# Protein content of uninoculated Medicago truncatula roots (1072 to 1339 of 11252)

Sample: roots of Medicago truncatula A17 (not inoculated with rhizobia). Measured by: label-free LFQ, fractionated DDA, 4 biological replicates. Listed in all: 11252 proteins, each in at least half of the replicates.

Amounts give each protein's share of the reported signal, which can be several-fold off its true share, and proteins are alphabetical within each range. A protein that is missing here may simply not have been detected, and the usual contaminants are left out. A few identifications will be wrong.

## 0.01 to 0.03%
Id	Protein id	Protein
11405229	G7J0N6	Malonyl CoA-acyl carrier transacylase
11406105	G7LES1	Glycosyltransferase
11406365	G7JIY5	L-lactate dehydrogenase
11406565	G7LAK8	Putative ubiquitin fusion degradation protein UFD1
11407046	G7K2L9	Thioredoxin reductase
11407054	G7L5K7	Proteasome inhibitor-like protein, putative
11407399	G7L6I2	Glutathione S-transferase
11407595	G7LE61	Eukaryotic translation initiation factor 3 subunit G
11407634	G7ICV1	Pre-mRNA splicing factor ATP-dependent RNA helicase
11408526	G7IAG4	Alkaline/neutral invertase
11408544	G7IBZ4	Thioredoxin
11408686	G7IJQ2	Putative anthocyanidin 3-O-glucoside 2-O-glucosyltransferase
11408983	G7KJN8	Transmembrane 9 superfamily member
11409065	G7JCL0	Phosphoenolpyruvate carboxylase
11409872	G7K595	Proteasome subunit alpha type
11409904	G7K804	Patatin
11410091	D2D581	GT1
11410447	G7JF62	NADH dehydrogenase [ubiquinone] iron-sulfur protein 4, mitochondrial
11410750	G7I836	Mitochondrial Rho GTPase
11410948	Q5IFH7	Glycosyltransferase
11411085	G7IAA5	Putative pyroglutamyl-peptidase I
11411331	G7J7V4	Cysteine-rich RLK (Receptor-like kinase) protein
11411505	G7J4Y0	Aldehyde dehydrogenase
11412251	G7IKX3	Histidinol dehydrogenase, chloroplastic
11412270	G7ICX2	ATP-dependent Clp protease proteolytic subunit
11412373	G7LJN2	Cytoplasmic asparagine-tRNA ligase
11414308	G7JUL3	Putative Longin-like domain-containing protein
11414518	G7JKL2	PRA1 family protein
11414786	G7L4R3	Histone-lysine N-methyltransferase
11415757	G7LBH4	Aspartate-semialdehyde dehydrogenase
11415908	B7FND0	Putative proline--tRNA ligase
11415986	D2D583	Glycosyltransferase
11416415	G7JTY4	LL-diaminopimelate aminotransferase
11416437	G7ITE1	Folate gamma-glutamyl hydrolase
11417820	G7I3B2	Chorismate synthase
11418012	G7J302	LysM domain GPI-anchored protein
11418051	G7IU57	Carbamoyl-phosphate synthase large chain
11418054	G7KDY4	Glutathione S-transferase, amino-terminal domain protein
11418213	G7J5Y6	Transmembrane protein, putative
11418341	G7IQF1	Putative sulfur carrier protein ThiS adenylyltransferase
11419588	G7J1S6	Putative thioredoxin-like protein
11419834	G7IDE5	3-dehydroquinate synthase
11420054	G7JG54	Adenylyl cyclase-associated protein
11420535	G7K140	Malate dehydrogenase
11420551	G7KCE7	Plastid fibrillin
11421056	G7K503	Fasciclin-like arabinogalactan protein
11421594	G7IPG7	Putative glycosyl transferase, family 8, nucleotide-diphospho-sugar transferase
11421702	G7J1A0	Glucose-6-phosphate/phosphate translocator-like protein
11422025	G7JTS6	Putative aminoacyltransferase, E1 ubiquitin-activating enzyme
11422286	G7IE19	2-hydroxyisoflavanone dehydratase
11422342	G7JJ29	CASP-like protein
11422394	G7IYJ3	Plant invertase/pectin methylesterase inhibitor
11422511	G7J5Z1	Dolichyl-diphosphooligosaccharide--protein glycosyltransferase subunit 1
11422889	G7JMS0	Acetate/butyrate-CoA ligase AAE7, peroxisomal protein
11423209	G7J530	Argininosuccinate lyase
11423565	G7INP9	Transmembrane 9 superfamily member
11423909	G7IJ55	Putative RNA helicase
11424024	G7JTA3	Protein transporter Sec61 subunit gamma-like protein
11424137	G7IU06	Peroxidase
11424595	G7J1A1	Tryptophan synthase
11425087	G7IXL4	Heat shock 70 kDa protein
11425151	G7ILF2	60S ribosomal protein L26-1
11425204	G7KWC7	Dirigent protein
11425489	G7I6N5	60S ribosomal L4-like protein
11427779	G7JWT4	14-3-like protein GF14
11428414	G7KFD7	AP complex subunit sigma
11428499	G7KR18	DSBA oxidoreductase family protein
11428729	A2Q5C8	Peroxisomal biogenesis factor 11
11428913	B7FM99	Chitinase / Hevein / PR-4 / Wheatwin2
11430291	G7JYS0	Phospholipase D
11430592	G7I708	N-acetyl-gamma-glutamyl-phosphate reductase
11430877	G7L736	Defensin MtDef4.2
11431189	B7FHS4	CSL zinc finger protein
11431269	G7ICR2	Beige/BEACH and WD40 domain protein
11432745	G7J421	Tubulin alpha chain
11432918	G7IUC4	ADP/ATP carrier protein
11433073	G7IMH4	Glutaredoxin
11434004	G7JYR7	DNA-directed RNA polymerase subunit
11434138	G7IBI3	Phenylalanine ammonia-lyase
11434316	G7IL50	Methionine S-methyltransferase
11434383	G7JVK0	D-3-phosphoglycerate dehydrogenase
11434404	G7KFG1	Homoserine kinase
11434475	A0A0C3UMZ7	L-galactono-1,4-lactone dehydrogenase
11434921	G7JXI6	26S proteasome non-ATPase regulatory subunit-like protein
11435958	G7J6L9	Glycoside hydrolase family 3 protein
11435963	G7J7C6	Mitochondrial import inner membrane translocase subunit
11436390	B7FJ05	Cathepsin B-like cysteine protease
11437022	Q1STP4	Proteinase inhibitor I4, serpin
11438579	G7KHY6	ATP-dependent 6-phosphofructokinase
11439215	G7JQP6	Isoleucine-tRNA ligase
11439769	G7IKB9	Putative PMR5 domain, PC-Esterase, protein trichome birefringence-like 37/38
11440161	B7FF18	ARO1-like protein 2
11441456	G7K3S2	12-oxophytodienoate reductase-like protein
11441561	G7KID3	Putative soyasaponin III rhamnosyltransferase
11441892	Q2HU72	Steroid nuclear receptor, ligand-binding
11442199	G7J6P5	LysM receptor kinase K1B
11442529	B7FGX7	Transmembrane protein, putative
11443338	G7KWU8	Heat shock cognate 70 kDa protein
11443508	G7LGX8	Syntaxin of plants protein
11443966	G7LF83	Annexin D8
11444046	G7JEQ0	Endoplasmic reticulum transmembrane protein
11445084	G7JK09	Polyadenylate-binding protein
11445274	G7J9R6	60S ribosomal L6-like protein
11445437	G7JU59	LRR receptor-like kinase
11445777	G7JS43	Eukaryotic translation initiation factor 3 subunit K
11445957	G7LCQ0	Acyl-CoA thioesterase
11446209	G7JK03	Serine/Threonine kinase, plant-type protein, putative
11446268	G7L4A2	Tplate-like protein
11446437	G7JL65	Thioredoxin
11446550	G7JJT7	Putative signal recognition particle receptor, beta subunit, small GTPase superfamily, ARF type
11446673	G7JFF2	Putative sucrose-phosphate synthase
25479594	A0A072TIU5	DUF3411 domain protein
25479999	I3SJT1	Embryo-specific protein
25480162	A0A072TTM5	Glycosyltransferase
25480802	A0A072TFN9	Receptor-like serine/threonine-protein kinase
25482000	A0A072VED4	Vacuolar-processing enzyme
25482163	I3SYK2	Gamma carbonic anhydrase-like protein
25482222	A0A072VFN2	Multi-copper oxidase-like protein
25482483	A0A072VGH7	Putative chaperonin Cpn60/TCP-1 family, groEL-like apical domain, groEL-like equatorial
25482767	A0A072VHJ4	Caffeic acid O-methyltransferase
25483373	A0A072VJD5	S-formylglutathione hydrolase
25484951	A0A072VPF0	Elongation factor 1-alpha
25485086	A0A072VQL5	Cytochrome b5-like heme/steroid-binding domain protein
25485128	A0A072VQS5	Emp24/gp25L/p24 family protein
25485150	A0A072VQ81	3-oxoacyl-(Acyl carrier) synthase II
25485225	I3SHP5	2-hydroxyisoflavanone dehydratase
25485300	A0A072VPP6	Methionine aminopeptidase 2
25485381	I3SK49	Plant basic secretory protein (BSP) family protein
25485594	A0A072VQR2	Protein transporter Sec24-like CEF protein, putative
25485759	I3S7Z5	Peptidyl-prolyl cis-trans isomerase
25486104	A0A072V4P8	Extracellular dermal glycoprotein
25486287	A0A072VFT5	Protein ROOT HAIR DEFECTIVE 3 homolog
25486951	G8A093	Sulfurtransferase
25487046	A0A072VJU8	Glutathione S-transferase, amino-terminal domain protein
25487255	A0A072V9Y5	Plastid developmental protein DAG
25487305	I3SQ86	Branched-chain-amino-acid aminotransferase-like protein
25487352	I3SA84	Thioredoxin M-type protein
25487375	A0A072VAZ4	Eukaryotic translation initiation factor 3 subunit E
25487490	A0A072VAY5	AP-2 complex subunit alpha
25487714	A0A072VM16	Prohibitin
25487983	A0A072VC78	3-ketoacyl carrier synthase III
25488070	A0A072V758	Acyl-CoA dehydrogenase family protein
25489071	A0A072V757	NB-ARC domain disease resistance protein
25489146	A0A072UWT2	DEK carboxy-terminal domain protein
25489481	A0A072UZU4	Phosphate-responsive 1 family protein
25489821	A0A072V122	Putative methionine--tRNA ligase
25490560	A0A072UVI7	Reticulon-like protein
25490849	I3SI15	Pleckstrin-like (PH) domain protein
25490890	A0A072UXI3	Alpha/beta fold hydrolase
25491133	A0A072V0X7	Importin beta-like protein
25491318	A0A072US38	Alba DNA/RNA-binding protein
25491361	A0A072UHZ1	Drug resistance transporter-like ABC domain protein
25491374	A0A072UG88	Aspartate aminotransferase
25491727	A0A072UHS4	Putative NADPH:quinone reductase
25492826	I3T063	60S ribosomal protein L7a
25492872	A0A072ULQ5	Sulfite reductase [ferredoxin]
25493075	A0A072UMS0	Guanylate-binding family protein
25493699	I3SMV0	High-affinity nitrate transporter
25493802	A0A072V1D7	Calmodulin-domain kinase CDPK protein
25493872	A0A072UQP6	UDP-glucose 6-dehydrogenase
25493992	G8A053	Putative nepenthesin
25495361	A0A072U6R5	Eukaryotic translation initiation factor 3 subunit M
25495719	A0A072U709	Glycosyltransferase
25495759	A0A072U6U8	Plant-specific import receptor subunit TOM20
25495841	I3SGW9	Dehydrin
25496515	A0A072UKP4	NADH-ubiquinone oxidoreductase, putative
25497362	I3SKP6	Eukaryotic translation initiation factor 3 subunit J
25498742	A0A072U057	LIMR family protein
25499094	I3SQZ5	Short-chain dehydrogenase/reductase
25499456	G7ZUV5	Peroxiredoxin
25500807	I3S2R5	Reticulon-like protein
25500903	A0A072TNC4	Putative target SNARE coiled-coil domain-containing protein
25501167	G7ZXA1	Glycoside hydrolase family 18 protein
25501534	A0A072TSU7	Arabinogalactan protein
25501656	G7ZVI4	Oxygen-evolving enhancer protein 1
25501749	I3SCJ8	RW1-like protein, putative
25501761	A0A072TT57	Nuclear transport factor 2
25502051	A0A072TW15	GMP synthase [glutamine-hydrolyzing] protein
25502359	A0A072TP38	2,4-dienoyl-CoA reductase
A0A072TLC8	A0A072TLC8	Carboxypeptidase
A0A072TLY8	A0A072TLY8	Strubbelig-receptor family 6 protein
A0A072TW90	A0A072TW90	3-oxo-5-alpha-steroid 4-dehydrogenase
A0A072U1Q0	A0A072U1Q0	Insulin-degrading enzyme
A0A072U270	A0A072U270	Feronia receptor-like kinase
A0A072U8L6	A0A072U8L6	Heat shock cognate 70 kDa-like protein
A0A072UCM6	A0A072UCM6	Glutamate decarboxylase
A0A072UE02	A0A072UE02	Acylamino-acid-releasing enzyme-like protein, putative
A0A072UGS6	A0A072UGS6	Ubiquitin carboxyl-terminal hydrolase-like protein
A0A072UJ69	A0A072UJ69	MSP (Major sperm protein) domain protein
A0A072UK33	A0A072UK33	Mediator of RNA polymerase II transcription subunit 36a
A0A072UQR1	A0A072UQR1	Histone deacetylase superfamily protein
A0A072URQ3	A0A072URQ3	MAP kinase kinase
A0A072US99	A0A072US99	2-oxoglutarate-dependent dioxygenase
A0A072V3L0	A0A072V3L0	Cullin-associated NEDD8-dissociated protein
A0A072VAN8	A0A072VAN8	Hydroxyacylglutathione hydrolase
A0A072VAX5	A0A072VAX5	Glycoside hydrolase family 1 protein
A0A072VE71	A0A072VE71	Glucan endo-1,3-beta-glucosidase-like protein
A0A072VH72	A0A072VH72	N-acyl-L-amino-acid amidohydrolase
A0A072VLW3	A0A072VLW3	Serine/threonine-protein phosphatase
A0A072VRW6	A0A072VRW6	Uncharacterized protein
Araf1	D7RIC7	Alpha-L-arabinofuranosidase
B7FGR2	B7FGR2	Putative RIN4, pathogenic type III effector avirulence factor Avr cleavage
B7FJ07	B7FJ07	NADPH-dependent quinone oxidoreductase
B7FME7	B7FME7	GATA type zinc finger transcription factor family protein
B7FN53	B7FN53	Putative Longin-like domain-containing protein
CCR1	A0A072VDF2	Cinnamoyl-CoA reductase 1
clpP	S4SYT1	ATP-dependent Clp protease proteolytic subunit
CYP72A61	Q2MJ08	Cytochrome P450 family monooxygenase
CYP72A68	Q2MJ19	Cytochrome P450 72A68
CYP83G1	G7KEE9	Cytochrome P450 family 71 protein
G7I9V5	G7I9V5	Cytokinin riboside 5-monophosphate phosphoribohydrolase
G7IBZ0	G7IBZ0	Putative sterol 3-beta-glucosyltransferase
G7IE99	G7IE99	Prefoldin subunit 5
G7IGB8	G7IGB8	Calcium-transporting ATPase
G7IHD7	G7IHD7	Thioredoxin
G7IJN1	G7IJN1	Eukaryotic translation initiation factor SUI1
G7IP56	G7IP56	Multidrug resistance protein ABC transporter family protein
G7IR70	G7IR70	Ubiquitin carboxyl-terminal hydrolase
G7IRB5	G7IRB5	Proton pump interactor, putative
G7IS33	G7IS33	DEAD-box ATP-dependent RNA helicase
G7ISD9	G7ISD9	Auxin-repressed/dormancy-associated protein
G7ITE2	G7ITE2	Folate gamma-glutamyl hydrolase
G7IZP1	G7IZP1	Long-chain acyl-CoA synthetase
G7J2N4	G7J2N4	Protein prenylyltransferase superfamily protein
G7J2Y6	G7J2Y6	Peroxidase
G7J858	G7J858	MFS transporter
G7J8Y6	G7J8Y6	60S acidic ribosomal protein
G7J9B1	G7J9B1	Putative major facilitator, sugar transporter, major facilitator superfamily
G7J9Z8	G7J9Z8	2-nitropropane dioxygenase-like protein
G7JB35	G7JB35	DEAD-box ATP-dependent RNA helicase-like protein
G7JBC0	G7JBC0	Protein transport protein SEC23
G7JFN2	G7JFN2	Cinnamoyl-CoA reductase
G7JHQ5	G7JHQ5	2OG-Fe(II) oxygenase family oxidoreductase
G7JNJ5	G7JNJ5	RNA recognition motif
G7JS81	G7JS81	Ubiquinone biosynthesis protein
G7JUJ2	G7JUJ2	Cytochrome b5-like heme/steroid-binding domain protein
G7JUT0	G7JUT0	UDP-glucuronic acid decarboxylase
G7K0K8	G7K0K8	Emp24/gp25L/p24 family protein
G7K519	G7K519	Lipid transfer protein
G7KAQ8	G7KAQ8	Calmodulin-domain kinase CDPK protein
G7KFW2	G7KFW2	Adenine nucleotide alpha hydrolase superfamily protein
G7KPA2	G7KPA2	Eukaryotic translation initiation factor 6
G7KSE0	G7KSE0	Lecithin:cholesterol acyltransferase family protein
G7L362	G7L362	Caffeic acid O-methyltransferase
G7L6Q4	G7L6Q4	Late embryogenesis abundant protein
G7L940	G7L940	GDSL-like lipase/acylhydrolase
G7LBH6	G7LBH6	Small nuclear ribonucleoprotein Sm D2
G7LGH6	G7LGH6	Calmodulin-domain kinase CDPK protein
G7ZWM6	G7ZWM6	Putative transmembrane protein TauE
I3SH29	I3SH29	Inorganic pyrophosphatase protein
MTP1	C9WEK1	Cation efflux protein/zinc transporter
MTR_1g044720	G7I632	Pre-mRNA-processing factor
MTR_1g086230	G7IBS1	Receptor-like kinase
MTR_2g069440	A0A072VJP0	Eukaryotic translation initiation factor 2 EIF2-gamma-II
MTR_3g106900	G7JAJ0	Clathrin assembly plant-like protein, putative
MTR_4g063160	G7JTQ1	RAB GTPase-like protein A5B
MTR_4g080140	G7JCN3	Aspartate aminotransferase
MTR_4g088885	A0A072UYZ3	Vesicle-fusing ATPase
MTR_4g102390	A0A072UPR1	Hsc70-interacting protein
MTR_4g132070	G7JJ67	Calmodulin-domain kinase CDPK protein
MTR_5g091710	G7K3D2	Tropomyosin-like protein, putative
MTR_7g063010	A0A072U009	L-type lectin-domain receptor kinase S.4
MTR_7g085630	A0A072U300	Glutamate dehydrogenase
MTR_7g113680	G7KYQ4	Nuclear transcription factor Y protein
MTR_8g015660	A0A072TN68	Ubiquitin carboxyl-terminal hydrolase
Q9SC91	Q9SC91	Glutamate-ammonia ligase-like protein
SEO-F2	E2FKJ1	Putative thioredoxin-like, sieve element occlusion
sqs1	Q8GSL6	Farnesyl-diphosphate farnesyltransferase